## Homo sapiens RAI1 Retinoic acid-induced protein 1 (entries 1 to 228 of 456)

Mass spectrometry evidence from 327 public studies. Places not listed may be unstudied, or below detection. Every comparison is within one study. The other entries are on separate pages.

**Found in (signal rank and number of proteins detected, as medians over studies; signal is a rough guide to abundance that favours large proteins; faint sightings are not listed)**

chorionic villi [#350 of 1500 (1 study)]
decidua [#440 of 1900 (1 study)]
D283 Med cells [#1300 of 9600 (1 study)]
renal proximal tubular epithelial cells [#1300 of 7500 (1 study)]
renal proximal tubular epithelial cells (Homo sapiens with BK polyomavirus) [#1300 of 7500 (1 study)]
urothelial cells [#1300 of 7500 (1 study)]
urothelial cells (Homo sapiens with BK polyomavirus) [#1300 of 7500 (1 study)]
LS180 cells [#1700 of 11000 (1 study)]
SK-MEL-28 cells [#1700 of 11000 (1 study)]
MEL202 R625G-DEG cells [#1500 of 7900 (1 study)]
iPSC-derived neural cells [#1500 of 8300 (1 study)]
1321N1 cells [#1800 of 11000 (1 study)]
KBM-7 cells [#1800 of 7500 (1 study)]
COR-L24 cells [#1900 of 8500 (1 study)]
OPM-2 cells [#1900 of 8100 (1 study)]
JJN-3 cells [#2000 of 8400 (1 study)]
pancreatic cancer cells [#1400 of 4000 (1 study)]
KYSE-270 cells [#2000 of 8300 (1 study)]
SK-N-BE(2) cells [#1700 of 5600 (1 study)]
A-498 cells [#2000 of 7400 (1 study)]
HLE-B3 cells [#1600 of 4600 (1 study)]
RC-K8 cells [#2000 of 7800 (1 study)]
BT-20 cells [#2100 of 8100 (1 study)]
SU.86.86 cells [#2200 of 7900 (1 study)]
iPSC-derived neuronal cells [#2200 of 7600 (1 study)]
K029A cells [#2100 of 6600 (1 study)]
NCI-H929 cells [#2400 of 8500 (1 study)]
LP-1 cells [#2400 of 8100 (1 study)]
NALM-6 cells [#2400 of 8100 (1 study)]
fibroblasts (Homo sapiens with Murine respirovirus) [#2300 of 7300 (1 study)]
HaCaT cells (Homo sapiens with Human alphaherpesvirus 1) [#2000 of 5800 (1 study)]
MDA-MB-468 cells [#2500 of 8800 (2 studies, 1700 to 3300)]
TT cells [#2400 of 8100 (1 study)]
SK-N-BE(2) cells (Homo sapiens with Human alphaherpesvirus 3) [#2000 of 5600 (1 study)]
T-ALL cells [#2400 of 7500 (1 study)]
cultured breast cell line [#2400 of 6900 (1 study)]
iPSC-derived macrophages [#2700 of 9100 (1 study)]
HFFF-TERT fibroblasts (Homo sapiens with Human betaherpesvirus 5) [#2500 of 7000 (2 studies, 2300 to 2700)]
EBC-1 cells [#2500 of 7100 (1 study)]
MD55A3 cells [#2600 of 7700 (1 study)]
CD34+ hematopoietic stem/progenitor cells [#2600 of 7000 (1 study)]
MCF7 and T47D cells [#2700 of 7400 (1 study)]
mesenchymal stem cells [#2700 of 6900 (2 studies, 1100 to 4300)]
lentoid bodies [#3000 of 8700 (1 study)]
C-28/I2 cells [#2000 of 3800 (1 study)]
tumor [#2700 of 6200 (1 study)]
MAST109 cells [#3200 of 8700 (1 study)]
HFFF-TERT fibroblasts [#2900 of 6900 (2 studies, 2600 to 3100)]
451Lu cells [#2200 of 4000 (1 study)]
induced neurons [#3000 of 7600 (3 studies, 2500 to 3600)]
A375 cells [#2800 of 6500 (8 studies, middle half 2000 to 3600)]
HFFF-TERT fibroblasts (Homo sapiens with Vaccinia virus) [#2900 of 6900 (2 studies, 2700 to 3100)]
VL-17A cells [#2800 of 6100 (1 study)]
HaCaT cells [#3000 of 7100 (4 studies, 2000 to 4400)]
HCCLM3 cells [#2700 of 5800 (1 study)]
iPSC-derived midbrain progenitor cells [#2900 of 6700 (1 study)]
Huh7 cells (Homo sapiens with Severe acute respiratory syndrome coronavirus 2) [#3100 of 7600 (1 study)]
SH-SY5Y cells [#3200 of 8000 (10 studies, middle half 2500 to 3800)]
A549 cells (Homo sapiens with Influenza B virus) [#2600 of 5300 (1 study)]
Flp-In T-REx 293 cells [#3300 of 8300 (1 study)]
U937 cells [#3100 of 7300 (1 study)]
OV231 cells [#3100 of 7200 (1 study)]
SW620 cells [#3300 of 7900 (1 study)]
HMC3 cells [#3300 of 8100 (2 studies, 2300 to 4400)]
fibroblasts [#3200 of 7500 (2 studies, 2300 to 4200)]
KCNR cells [#3500 of 8700 (1 study)]
HAP1 cells [#3200 of 7100 (6 studies, 2100 to 4700)]
Mast97 cells [#3600 of 8700 (1 study)]
osteosarcoma cells [#3200 of 7100 (1 study)]
SUM159PT cells [#3300 of 7200 (1 study)]
pluripotent stem cell-derived neurons [#2500 of 4100 (1 study)]
SK-MEL-239 cells [#2700 of 4700 (1 study)]
spleen [#2200 of 3200 (1 study)]
WM239A cells [#3300 of 7200 (1 study)]
BT-549 cells [#3300 of 7200 (2 studies, 2500 to 4200)]
Merkel cell carcinoma xenograft tumor (Homo sapiens with Mus musculus) [#4100 of 11000 (1 study)]
293T cells [#3400 of 7600 (1 study)]
N/TERT-1 keratinocytes [#3300 of 6900 (1 study)]
MCF7 cells [#3200 of 6400 (13 studies, middle half 2600 to 3500)]
293T cells (Homo sapiens with Severe acute respiratory syndrome coronavirus 2) [#3500 of 7600 (1 study)]
KM12 cells [#3300 of 6700 (1 study)]
luminal progenitor cells [#3100 of 5800 (1 study)]
143B cells [#2700 of 4500 (1 study)]
A549 cells (Homo sapiens with Influenza A virus) [#3800 of 8600 (3 studies, 2100 to 5200)]
K562 cells [#3500 of 7300 (3 studies, 3200 to 4400)]
OVCAR-3 cells [#3800 of 8700 (2 studies, 3600 to 4000)]
T24 cells [#3600 of 7700 (2 studies, 2900 to 4400)]
H441 cells [#3600 of 7600 (3 studies, 2000 to 5100)]
NB1 cells [#3800 of 8300 (2 studies, 3000 to 4600)]
low-grade serous ovarian carcinoma cell lines [#3100 of 5500 (1 study)]
cancer cell lines [#3500 of 6900 (2 studies, 2500 to 4500)]
1BR3-hTERT cells [#3600 of 7400 (1 study)]
HT-1080 cells [#3900 of 8500 (2 studies, 3700 to 4100)]
GP2d cells [#3300 of 6200 (1 study)]
A549 cells [#3600 of 7400 (14 studies, middle half 2600 to 4000)]
A549-ACE2 cells (Homo sapiens with Severe acute respiratory syndrome coronavirus 2) [#3300 of 6000 (2 studies, 2800 to 3800)]
HPAC cells [#3400 of 6100 (1 study)]
SCC13 cells [#2900 of 4400 (1 study)]
HEK293T cells (Homo sapiens with Severe acute respiratory syndrome coronavirus 2) [#3200 of 5200 (1 study)]
iPSC-derived cardioids [#3000 of 4600 (1 study)]
skeletal muscle [#3200 of 5100 (1 study)]
A549-ACE2 cells [#3400 of 6000 (2 studies, 2900 to 3900)]
HCT116 cells [#3800 of 7300 (8 studies, middle half 3100 to 4000)]
U251 cells [#3600 of 6600 (2 studies, 2100 to 5100)]
metastatic pancreatic ductal adenocarcinoma tumor [#3700 of 7000 (1 study)]
bone marrow mesenchymal stem cells [#3800 of 7100 (1 study)]
embryoid bodies [#3800 of 7200 (1 study)]
prostate cancer organoids [#3800 of 7100 (1 study)]
AML cells [#3500 of 5800 (2 studies, 2700 to 4200)]
VCaP cells [#3800 of 7100 (1 study)]
giant cell tumor of bone cells [#3800 of 7000 (1 study)]
HK-2 cells (Homo sapiens with Severe acute respiratory syndrome coronavirus 2) [#3000 of 4300 (1 study)]
DAOY cells [#3800 of 7000 (1 study)]
cervical squamous cell carcinoma cells [#3600 of 6300 (1 study)]
HFFF-TERT fibroblasts (Homo sapiens with human cytomegalovirus) [#3900 of 7300 (1 study)]
22Rv1 cells [#3900 of 7300 (1 study)]
MDA-MB-231 cells [#4000 of 7300 (8 studies, middle half 3500 to 4200)]
ARPE-19 cells [#4200 of 8300 (1 study)]
HUVEC-CS cells [#3600 of 5900 (1 study)]
Huh7 cells [#4000 of 7600 (7 studies, 3100 to 5600)]
cerebral organoids [#3800 of 6800 (2 studies, 2900 to 4700)]
HEK293 cells [#3900 of 7100 (18 studies, middle half 3400 to 4100)]
MIA PaCa-2 cells [#3900 of 7000 (3 studies, 3300 to 4900)]
A549 cells (Homo sapiens with Simian adenovirus Y25 with Severe acute respiratory syndrome coronavirus 2) [#3800 of 6400 (1 study)]
neural progenitor cells [#4000 of 7300 (3 studies, 3700 to 4600)]
CD4+ T cells [#4100 of 7700 (2 studies, 3100 to 5100)]
Calu-3 cells [#4000 of 7400 (1 study)]
medulloblastoma [#4300 of 8200 (1 study)]
prostate cancer cells [#4300 of 8400 (2 studies, 3100 to 5500)]
fibroblasts (Homo sapiens with Human betaherpesvirus 5) [#3900 of 6900 (1 study)]
gastric cancer cell lines [#4100 of 7500 (1 study)]
endothelial colony forming cells [#4300 of 8300 (1 study)]
medulloblastoma tumor [#4300 of 8300 (1 study)]
HT-29 cells [#4400 of 8300 (4 studies, 2900 to 5400)]
Calu-3 cells (Homo sapiens with Severe acute respiratory syndrome coronavirus 2) [#4100 of 7400 (2 studies, 3900 to 4400)]
osteoblasts [#4000 of 7100 (1 study)]
hESC-derived organoids [#4100 of 7200 (1 study)]
iPSC-derived neurons [#4400 of 8200 (2 studies, 3500 to 5200)]
LNCaP cells [#4200 of 7600 (2 studies, 3500 to 5000)]
HEK293T cells [#4200 of 7400 (12 studies, middle half 3200 to 4800)]
lung endothelial cells [#4500 of 8500 (1 study)]
neurons [#3700 of 5800 (1 study)]
iPSC-derived retinal pigment epithelium [#4200 of 7600 (1 study)]
THP-1 cells [#3800 of 6000 (1 study)]
MCF10A cells [#4200 of 7200 (3 studies, 3100 to 4900)]
lung [#4900 of 9800 (2 studies, 4000 to 5800)]
T47D cells [#4100 of 6900 (1 study)]
MOLT-4 cells [#3500 of 5000 (1 study)]
Huh7 cells (Homo sapiens with MERS coronavirus) [#4100 of 6900 (1 study)]
skin tumor [#4000 of 6500 (1 study)]
Caco-2 cells (Homo sapiens with Severe acute respiratory syndrome coronavirus 2) [#4300 of 7400 (1 study)]
RKO cells [#4200 of 7000 (3 studies, 3600 to 4600)]
MV4-11 cells [#4500 of 8100 (2 studies, 4400 to 4600)]
Jurkat cells [#4500 of 8100 (4 studies, 1200 to 5300)]
SW480 cells [#4600 of 8200 (4 studies, 3400 to 5700)]
Caco-2 cells [#4400 of 7400 (1 study)]
kidney endothelial cells [#4700 of 8500 (1 study)]
double-positive cells [#3900 of 5800 (1 study)]
HepG2 cells [#4600 of 8200 (5 studies, 360 to 5300)]
embryonic stem cells [#4900 of 9000 (3 studies, 3800 to 5600)]
aortic endothelial cells [#4800 of 8600 (1 study)]
retinal pigment epithelium [#4400 of 7100 (1 study)]
brain endothelial cells [#4800 of 8500 (1 study)]
stem cell-derived cerebral organoids [#3900 of 5600 (1 study)]
iPSC-derived dopaminergic neurons [#4900 of 8800 (1 study)]
LNCaP AI cells [#4300 of 6700 (1 study)]
TIG-3 cells [#4300 of 6700 (1 study)]
lymphoma cell lines [#5000 of 9100 (1 study)]
colon organoids [#4600 of 7500 (1 study)]
head and neck squamous cell carcinoma tumor [#5100 of 9200 (1 study)]
PC-3 cells [#4800 of 8300 (2 studies, 3700 to 5900)]
foreskin fibroblasts [#4500 of 7200 (1 study)]
Hep3B2.1-7 cells [#4300 of 6600 (1 study)]
mesangial cells [#4400 of 6800 (1 study)]
NCI-H660 cells [#5200 of 9500 (1 study)]
PANC-1 cells [#4900 of 8400 (3 studies, 2500 to 5500)]
PEO1 cells [#4200 of 6300 (1 study)]
LM2 cells [#4600 of 7400 (1 study)]
organotypic epidermis [#4400 of 6700 (1 study)]
cardiac endothelial cells [#4900 of 8400 (1 study)]
PSN1 cells [#5100 of 8900 (1 study)]
SW1990 cells [#4500 of 7000 (1 study)]
LPS141 cells [#4400 of 6600 (1 study)]
HUVEC [#5100 of 8900 (2 studies, 4600 to 5700)]
kidney tubular epithelial cells [#5300 of 9200 (1 study)]
melanoma cells [#4800 of 7400 (1 study)]
blood outgrowth endothelial cells [#5100 of 8300 (1 study)]
pancreatic neuroendocrine neoplasm [#4700 of 7000 (1 study)]
A549-hACE2 cells [#4600 of 6700 (1 study)]
A549-hACE2 cells (Homo sapiens with Severe acute respiratory syndrome coronavirus 2) [#4600 of 6700 (1 study)]
OVCAR-8 cells [#4600 of 6600 (1 study)]
HFFF2 cells (Homo sapiens with Human betaherpesvirus 5) [#4700 of 6800 (1 study)]
MM.1S cells [#5200 of 8300 (1 study)]
mobilized peripheral blood CD34+ cells [#5200 of 8300 (1 study)]
liver endothelial cells [#5300 of 8400 (1 study)]
ovarian tumor [#5200 of 8100 (2 studies, 4700 to 5800)]
glioblastoma cells [#5500 of 8700 (2 studies, 4800 to 6300)]
BE(2)-C cells [#5100 of 7400 (1 study)]
DLD-1 cells [#5800 of 9300 (2 studies, 5600 to 5900)]
SEM cells [#5400 of 8100 (1 study)]
T-REx-293 cells [#5800 of 8900 (1 study)]
NCI-H1975 cells [#5500 of 7900 (1 study)]
cultured cancer cells [#5800 of 8300 (1 study)]

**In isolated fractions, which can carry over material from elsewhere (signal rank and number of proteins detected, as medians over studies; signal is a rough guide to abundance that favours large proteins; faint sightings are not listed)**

MIA PaCa-2 cells, culture medium [#250 of 2600 (1 study)]
Huh7 cells, nucleus [#410 of 4200 (1 study)]
PANC-1 cells, culture medium [#560 of 2800 (1 study)]
fibroblasts, nucleus (Homo sapiens with Murine respirovirus) [#940 of 6600 (1 study)]
HEK293 cells, chromatin [#790 of 4500 (1 study)]
RPE1 cells, chromatin [#810 of 4600 (1 study)]
fibroblasts, nucleus [#1000 of 6600 (1 study)]
HEK293F cells, nucleus [#1200 of 5100 (1 study)]

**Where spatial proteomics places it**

nucleus [NCI-H1568 cells, NCI-H1975 cells, NCI-H2009 cells, NCI-H727 cells, HEK293 cells]
nucleus, including nucleolus [HCC827 cells, MCF7 cells, NCI-H322 cells, U251 cells]

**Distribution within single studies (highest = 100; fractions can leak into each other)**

upper aerodigestive tract cancer cell lines 100, esophagus cancer cell lines 94, biliary tract cancer cell lines 72, pancreas cancer cell lines 70, down to haematopoietic and lymphoid cancer cell lines 40
MCF7 cells 100, LCC2 cells 78, HCC1954 cells 65, HCC70 cells 65, down to BT-549 cells 56
HCC1419 cells 100, MCF7 cells 85, CAL-51 cells 61, T47D cells 57, down to HCC38 cells 34
HT-29 cells 100, RKO cells 54, induced pluripotent stem cells 15
embryoid bodies 100, foreskin fibroblasts 84, embryonic stem cells 52
A375 cells 100, RPMI-7951 cells 71, SH-4 cells 70, G-361 cells 69, down to SK-MEL-3 cells 46
COG-LL-319h cells 100, CCRF-HSB-2 cells 99, 697 cells 86, CCRF-CEM cells 82, down to NALL-1 cells 37
HCT116 cells 100, RPE1 cells 80, HEK293T cells 77, U2OS cells 17
SNU-182 cells 100, Hep3B cells 26, PH5CH hepatocytes 25, HuH-1 cells 25, down to PLC/PRF/5 cells 4
PANC-1 cells 100, HPAC cells 57, MIA PaCa-2 cells 36, Panc 10.05 cells 27, down to AsPC-1 cells 15
SNU-182 cells 100, Hep3B cells 26, PH5CH cells 25, HuH-1 cells 25, down to PLC/PRF/5 cells 4
fractions of neural stem cells: nucleus 100, whole 9, cytosol 7

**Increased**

primary B cells isolated from human peripheral blood and cultured; EBV infection (2 days) vs uninfected: 1.3-fold (n=3)
primary B cells isolated from human peripheral blood and cultured; EBV infection (4 days) vs uninfected: 1.5-fold (n=3)
primary B cells isolated from human peripheral blood and cultured; EBV infection (7 days) vs uninfected: 1.7-fold (n=3)